**PYD2, Dihydropyrimidinase in Arabidopsis thaliana**

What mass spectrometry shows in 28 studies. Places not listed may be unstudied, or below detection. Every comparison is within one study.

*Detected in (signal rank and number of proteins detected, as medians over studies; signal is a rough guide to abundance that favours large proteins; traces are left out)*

cell suspension culture	#600 of 4800 (1 study)
leaf epidermis	#950 of 3700 (1 study)
root	#1400 of 5700 (6 studies, 1100 to 2700)
leaf epidermis (Arabidopsis thaliana with Fusarium graminearum)	#1200 of 3600 (1 study)
shoot	#1700 of 5200 (4 studies, 1300 to 2900)
cultured cells	#1400 of 3500 (3 studies, 1100 to 2100)
leaf	#1700 of 3300 (4 studies, 980 to 2200)
seedling	#2500 of 5400 (7 studies, 1700 to 3000)
whole plant	#2600 of 4900 (3 studies, 2000 to 5800)
seed	#4200 of 7800 (1 study)

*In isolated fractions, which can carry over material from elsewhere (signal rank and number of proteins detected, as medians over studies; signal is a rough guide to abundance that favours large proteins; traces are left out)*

hypocotyl, cytosol	#620 of 2900 (1 study)

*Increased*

simultaneous copper and iron deficiency vs control [rosette leaves of hydroponically grown Arabidopsis thaliana Col-0 plants]: 1.6x (n=4)
imbibed (48 h) vs after-ripened seeds, monosomal fraction [seeds of Arabidopsis thaliana accession Cvi-0]: 1.9x (n=3)
Cvi-0 vs Col-0, imbibed seeds, monosomal fraction [seeds of Arabidopsis thaliana accession Cvi-0 vs seeds of Arabidopsis thaliana accession Col-0]: 2.7x (n=3)
nitrogen starvation vs control with nitrogen [Arabidopsis thaliana Col-0 plants]: 2.1x (n=4)
nitrogen starvation vs control with nitrogen, in atg5 knockout [Arabidopsis thaliana plants]: 2.5x (n=4)
carbon starvation vs control with carbon, in atg7 knockout [Arabidopsis thaliana plants]: 1.6x (n=4)
nitrogen starvation vs control with nitrogen, in atg7 knockout [Arabidopsis thaliana plants]: 2.4x (n=4)
nitrogen starvation vs control with nitrogen, in atg8 nine-gene mutant [Arabidopsis thaliana plants]: 2x (n=4)

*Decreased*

phosphate vs phosphate-starved [Arabidopsis thaliana suspension cell cultures]: 1.7x (n=4)